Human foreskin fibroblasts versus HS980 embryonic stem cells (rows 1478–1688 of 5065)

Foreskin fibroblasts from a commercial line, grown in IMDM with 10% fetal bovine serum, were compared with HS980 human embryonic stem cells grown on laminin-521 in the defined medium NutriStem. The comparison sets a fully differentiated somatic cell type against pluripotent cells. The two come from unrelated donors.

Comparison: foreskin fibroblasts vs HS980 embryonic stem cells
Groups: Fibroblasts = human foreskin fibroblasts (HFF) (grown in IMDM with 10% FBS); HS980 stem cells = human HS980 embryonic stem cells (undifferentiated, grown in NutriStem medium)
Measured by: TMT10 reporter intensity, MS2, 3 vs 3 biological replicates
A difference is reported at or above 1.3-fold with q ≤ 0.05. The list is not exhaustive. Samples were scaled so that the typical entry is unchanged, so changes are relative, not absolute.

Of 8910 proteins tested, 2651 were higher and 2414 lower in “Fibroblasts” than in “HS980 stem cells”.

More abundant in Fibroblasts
gene name	name	fold change	consistent replicates
RNASEL	2-5A-dependent ribonuclease	2.3x	3/3
PIK3CA	Phosphatidylinositol 4,5-bisphosphate 3-kinase catalytic subunit alpha isoform	2.3x	3/3
PIK3R1	Phosphatidylinositol 3-kinase regulatory subunit alpha	2.3x	3/3
TOLLIP	Toll-interacting protein	2.3x	3/3
ACTN4	Alpha-actinin-4	2.3x	3/3
RBMS1	RNA-binding motif, single-stranded-interacting protein 1	2.3x	3/3
GLT8D1	Glycosyltransferase 8 domain-containing protein 1	2.3x	3/3
SELENOM	Selenoprotein M	2.3x	3/3
PDLIM7	PDZ and LIM domain protein 7	2.3x	3/3
RAB23	Ras-related protein Rab-23	2.3x	3/3
TOM1	Target of Myb1 membrane trafficking protein	2.3x	3/3
HOMER3	Homer protein homolog 3	2.3x	3/3
RFX5	DNA-binding protein RFX5	2.3x	3/3
TAOK3	Serine/threonine-protein kinase TAO3	2.3x	3/3
MYO1B	Unconventional myosin-Ib	2.3x	3/3
EML3	Echinoderm microtubule-associated protein-like 3	2.3x	3/3
BIN3	Bridging integrator 3	2.3x	3/3
SMAD3	Mothers against decapentaplegic homolog 3	2.3x	3/3
RAI1	Retinoic acid-induced protein 1	2.3x	3/3
ATP2B3	Plasma membrane calcium-transporting ATPase 3	2.3x	3/3
HIBADH	3-hydroxyisobutyrate dehydrogenase, mitochondrial	2.3x	3/3
COPS7A	COP9 signalosome complex subunit 7a	2.3x	3/3
MAST4	Microtubule-associated serine/threonine-protein kinase 4	2.3x	3/3
CANT1	Soluble calcium-activated nucleotidase 1	2.3x	3/3
PIP4K2A	Phosphatidylinositol 5-phosphate 4-kinase type-2 alpha	2.3x	3/3
LARP6	La-related protein 6	2.3x	3/3
CLIP1	CAP-Gly domain-containing linker protein 1	2.3x	3/3
SEC11C	Signal peptidase complex catalytic subunit SEC11C	2.3x	3/3
ACSL1	Long-chain-fatty-acid--CoA ligase 1	2.3x	3/3
CSGALNACT2	Chondroitin sulfate N-acetylgalactosaminyltransferase 2	2.3x	3/3
CYBRD1	Plasma membrane ascorbate-dependent reductase CYBRD1	2.3x	3/3
PPP1R9B	Neurabin-2	2.3x	3/3
SIRT2	NAD-dependent protein deacetylase sirtuin-2	2.3x	3/3
PRR14	Proline-rich protein 14	2.3x	3/3
C1orf198	Uncharacterized protein C1orf198	2.3x	3/3
STX2	Syntaxin-2	2.3x	3/3
ATP13A2	Polyamine-transporting ATPase 13A2	2.3x	3/3
ARPC5	Actin-related protein 2/3 complex subunit 5	2.3x	3/3
UGGT2	UDP-glucose:glycoprotein glucosyltransferase 2	2.3x	3/3
SPATA2L	Spermatogenesis-associated protein 2-like protein	2.3x	3/3
GUK1	Guanylate kinase	2.3x	3/3
RELA	Transcription factor p65	2.3x	3/3
RNF14	E3 ubiquitin-protein ligase RNF14	2.3x	3/3
ARL4C	ADP-ribosylation factor-like protein 4C	2.3x	3/3
SCFD2	Sec1 family domain-containing protein 2	2.3x	3/3
PEA15	Astrocytic phosphoprotein PEA-15	2.3x	3/3
LAMP1	Lysosome-associated membrane glycoprotein 1	2.3x	3/3
NF2	Merlin	2.3x	3/3
SMTNL2	Smoothelin-like protein 2	2.3x	3/3
GOLGA1	Golgin subfamily A member 1	2.3x	3/3
RDH10	Retinol dehydrogenase 10	2.3x	3/3
SNTB2	Beta-2-syntrophin	2.3x	3/3
FZD6	Frizzled-6	2.3x	3/3
ILRUN	Protein ILRUN	2.3x	3/3
AP2S1	AP-2 complex subunit sigma	2.3x	3/3
MGAT1	Alpha-1,3-mannosyl-glycoprotein 2-beta-N-acetylglucosaminyltransferase	2.3x	3/3
SPIRE1	Protein spire homolog 1	2.3x	3/3
CILP	Cartilage intermediate layer protein 1	2.3x	3/3
IRAK4	Interleukin-1 receptor-associated kinase 4	2.3x	3/3
CARS2	Probable cysteine--tRNA ligase, mitochondrial	2.3x	3/3
MYO5A	Unconventional myosin-Va	2.3x	3/3
STIM1	Stromal interaction molecule 1	2.3x	3/3
MYADM	Myeloid-associated differentiation marker	2.3x	3/3
PBLD	Phenazine biosynthesis-like domain-containing protein	2.3x	3/3
GAS6	Growth arrest-specific protein 6	2.3x	3/3
FYCO1	FYVE and coiled-coil domain-containing protein 1	2.3x	3/3
GSS	Glutathione synthetase	2.3x	3/3
EHD1	EH domain-containing protein 1	2.3x	3/3
POFUT2	GDP-fucose protein O-fucosyltransferase 2	2.3x	3/3
SUN2	SUN domain-containing protein 2	2.3x	3/3
ADAM15	Disintegrin and metalloproteinase domain-containing protein 15	2.3x	3/3
PEX11B	Peroxisomal membrane protein 11B	2.3x	3/3
PHTF2	Protein PHTF2	2.3x	3/3
GIT2	ARF GTPase-activating protein GIT2	2.3x	3/3
GPSM1	G-protein-signaling modulator 1	2.3x	3/3
RUNX1	Runt-related transcription factor 1	2.3x	3/3
TACC1	Transforming acidic coiled-coil-containing protein 1	2.2x	3/3
COMMD2	COMM domain-containing protein 2	2.2x	3/3
CKM	Creatine kinase M-type	2.2x	3/3
AKT3	RAC-gamma serine/threonine-protein kinase	2.2x	3/3
CCND1	G1/S-specific cyclin-D1	2.2x	3/3
TXNRD2	Thioredoxin reductase 2, mitochondrial	2.2x	3/3
RAP1B/RAP1BL	Ras-related protein Rap-1b	2.2x	3/3
USE1	Vesicle transport protein USE1	2.2x	3/3
TCP11L1	T-complex protein 11-like protein 1	2.2x	3/3
ANXA11	Annexin A11	2.2x	3/3
ANKS3	Ankyrin repeat and SAM domain-containing protein 3	2.2x	3/3
ABCD1	ATP-binding cassette sub-family D member 1	2.2x	3/3
LIMS3	LIM and senescent cell antigen-like-containing domain protein	2.2x	3/3
ABR	Active breakpoint cluster region-related protein	2.2x	3/3
HSD17B11	Estradiol 17-beta-dehydrogenase 11	2.2x	3/3
ALDOB	Fructose-bisphosphate aldolase B	2.2x	3/3
ABHD6	Monoacylglycerol lipase ABHD6	2.2x	3/3
HEBP1	Heme-binding protein 1	2.2x	3/3
LGALS8	Galectin-8	2.2x	3/3
KCNQ5	Potassium voltage-gated channel subfamily KQT member 5	2.2x	3/3
CMTR2	Cap-specific mRNA (nucleoside-2'-O-)-methyltransferase 2	2.2x	3/3
DECR2	Peroxisomal 2,4-dienoyl-CoA reductase [(3E)-enoyl-CoA-producing]	2.2x	3/3
CCBE1	Collagen and calcium-binding EGF domain-containing protein 1	2.2x	3/3
NMI	N-myc-interactor	2.2x	3/3
NUCB2	Nucleobindin-2	2.2x	3/3
SEC31A	Protein transport protein Sec31A	2.2x	3/3
PLCB1	1-phosphatidylinositol 4,5-bisphosphate phosphodiesterase beta-1	2.2x	3/3
PXYLP1	2-phosphoxylose phosphatase 1	2.2x	3/3
FCHSD1	F-BAR and double SH3 domains protein 1	2.2x	3/3

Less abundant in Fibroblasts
symbol	description	fold change	consistent replicates
ZCCHC3	Zinc finger CCHC domain-containing protein 3	1.8x	3/3
PATZ1	POZ-, AT hook-, and zinc finger-containing protein 1	1.8x	3/3
SNRPG/SNRPGP15	Small nuclear ribonucleoprotein G	1.8x	3/3
DPY30	Protein dpy-30 homolog	1.8x	3/3
VRK1	Serine/threonine-protein kinase VRK1	1.8x	3/3
SERPING1	Plasma protease C1 inhibitor	1.8x	3/3
MED16	Mediator of RNA polymerase II transcription subunit 16	1.8x	3/3
MSL3	MSL complex subunit 3	1.8x	3/3
TCEAL4	Transcription elongation factor A protein-like 4	1.8x	3/3
APOE	Apolipoprotein E	1.8x	3/3
ENSA	Alpha-endosulfine	1.8x	3/3
RPUSD4	Pseudouridylate synthase RPUSD4, mitochondrial	1.8x	3/3
SUMO1	Small ubiquitin-related modifier 1	1.8x	3/3
TGS1	Trimethylguanosine synthase	1.8x	3/3
POLR3G	DNA-directed RNA polymerase III subunit RPC7	1.8x	3/3
TAF1A	TATA box-binding protein-associated factor RNA polymerase I subunit A	1.8x	3/3
DPF2	Zinc finger protein ubi-d4	1.8x	3/3
SALL1	Sal-like protein 1	1.8x	3/3
CTCF	Transcriptional repressor CTCF	1.8x	3/3
GEMIN4	Gem-associated protein 4	1.8x	3/3
ECD	Protein ecdysoneless homolog	1.8x	3/3
TDG	G/T mismatch-specific thymine DNA glycosylase	1.8x	3/3
CETN2	Centrin-2	1.8x	3/3
CLSPN	Claspin	1.8x	3/3
ZNF85	Zinc finger protein 85	1.8x	3/3
SLC16A10	Monocarboxylate transporter 10	1.8x	3/3
GINS2	DNA replication complex GINS protein PSF2	1.8x	3/3
COMTD1	Catechol O-methyltransferase domain-containing protein 1	1.8x	3/3
UCHL1	Ubiquitin carboxyl-terminal hydrolase isozyme L1	1.8x	3/3
RNF138	E3 ubiquitin-protein ligase RNF138	1.8x	3/3
ALG13	UDP-N-acetylglucosamine transferase subunit ALG13	1.8x	3/3
SERPINB9	Serpin B9	1.8x	3/3
ERH	Enhancer of rudimentary homolog	1.8x	3/3
ARL14EP	ARL14 effector protein	1.8x	3/3
RAVER2	Ribonucleoprotein PTB-binding 2	1.8x	3/3
PRKCB	Protein kinase C beta type	1.8x	3/3
MBD3	Methyl-CpG-binding domain protein 3	1.8x	3/3
DNAJB5	DnaJ homolog subfamily B member 5	1.8x	3/3
SLC5A6	Sodium-dependent multivitamin transporter	1.8x	3/3
TCF7L2	Transcription factor 7-like 2	1.8x	3/3
UBXN2B	UBX domain-containing protein 2B	1.8x	3/3
KIAA1143	Uncharacterized protein KIAA1143	1.8x	3/3
PNPLA4	Patatin-like phospholipase domain-containing protein 4	1.8x	3/3
THOC2	THO complex subunit 2	1.8x	3/3
FASTKD2	FAST kinase domain-containing protein 2, mitochondrial	1.8x	3/3
RAB20	Ras-related protein Rab-20	1.8x	3/3
TGIF1	Homeobox protein TGIF1	1.8x	3/3
ITPK1	Inositol-tetrakisphosphate 1-kinase	1.8x	3/3
ANKRD10	Ankyrin repeat domain-containing protein 10	1.8x	3/3
RNASEH2A	Ribonuclease H2 subunit A	1.8x	3/3
BRD8	Bromodomain-containing protein 8	1.8x	3/3
TDRKH	Tudor and KH domain-containing protein	1.8x	3/3
ZCCHC10	Zinc finger CCHC domain-containing protein 10	1.8x	3/3
MRM3	rRNA methyltransferase 3, mitochondrial	1.8x	3/3
POLR2F	DNA-directed RNA polymerases I, II, and III subunit RPABC2	1.8x	3/3
NOP53	Ribosome biogenesis protein NOP53	1.8x	3/3
RRP15	RRP15-like protein	1.8x	3/3
SCG3	Secretogranin-3	1.8x	3/3
PRMT1	Protein arginine N-methyltransferase 1	1.8x	3/3
RRM2	Ribonucleoside-diphosphate reductase subunit M2	1.8x	3/3
CDK9	Cyclin-dependent kinase 9	1.8x	3/3
SUGCT	Succinyl-CoA:glutarate CoA-transferase	1.8x	3/3
RPA1	Replication protein A 70 kDa DNA-binding subunit	1.8x	3/3
UTP14A	U3 small nucleolar RNA-associated protein 14 homolog A	1.8x	3/3
RADX	RPA-related protein RADX	1.8x	3/3
H2AX	Histone H2AX	1.8x	3/3
CENPV	Centromere protein V	1.8x	3/3
HCFC1	Host cell factor 1	1.8x	3/3
RAB6B	Ras-related protein Rab-6B	1.8x	3/3
FABP3	Fatty acid-binding protein, heart	1.8x	3/3
POLE2	DNA polymerase epsilon subunit 2	1.8x	3/3
PCNA	Proliferating cell nuclear antigen	1.8x	3/3
ATP6AP2	Renin receptor	1.8x	3/3
GALNT3	Polypeptide N-acetylgalactosaminyltransferase 3	1.8x	3/3
KDM7A	Lysine-specific demethylase 7A	1.8x	3/3
KSR1	Kinase suppressor of Ras 1	1.8x	3/3
PHF6	PHD finger protein 6	1.8x	3/3
PANK1	Pantothenate kinase 1	1.8x	3/3
ZNF462	Zinc finger protein 462	1.8x	3/3
ZNF655	Zinc finger protein 655	1.8x	3/3
U2SURP	U2 snRNP-associated SURP motif-containing protein	1.8x	3/3
NFXL1	NF-X1-type zinc finger protein NFXL1	1.8x	3/3
METTL3	N(6)-adenosine-methyltransferase catalytic subunit METTL3	1.8x	3/3
ARHGAP42	Rho GTPase-activating protein 42	1.8x	3/3
MRM1	rRNA methyltransferase 1, mitochondrial	1.8x	3/3
COA1	Cytochrome c oxidase assembly factor 1 homolog	1.8x	3/3
SRP14	Signal recognition particle 14 kDa protein	1.8x	3/3
L3MBTL2	Lethal(3)malignant brain tumor-like protein 2	1.7x	3/3
PAPPA	Pappalysin-1	1.7x	3/3
LRWD1	Leucine-rich repeat and WD repeat-containing protein 1	1.7x	3/3
FAAH	Fatty-acid amide hydrolase 1	1.7x	3/3
FEN1	Flap endonuclease 1	1.7x	3/3
PRUNE1	Exopolyphosphatase PRUNE1	1.7x	3/3
DIDO1	Death-inducer obliterator 1	1.7x	3/3
TCEA1	Transcription elongation factor A protein 1	1.7x	3/3
H0YHG0	DnaJ homolog subfamily C member 14	1.7x	3/3
GNG5	Guanine nucleotide-binding protein G(I)/G(S)/G(O) subunit gamma-5	1.7x	3/3
PACRGL	PACRG-like protein	1.7x	3/3
RPS6KA1	Ribosomal protein S6 kinase alpha-1	1.7x	3/3
MAGED2	Melanoma-associated antigen D2	1.7x	3/3
ATRX	Transcriptional regulator ATRX	1.7x	3/3
MAGED4	Melanoma-associated antigen D4	1.7x	3/3
CDCA5	Sororin	1.7x	3/3
CYB5A	Cytochrome b5	1.7x	3/3
NACC1	Nucleus accumbens-associated protein 1	1.7x	3/3
PECR	Peroxisomal trans-2-enoyl-CoA reductase	1.7x	3/3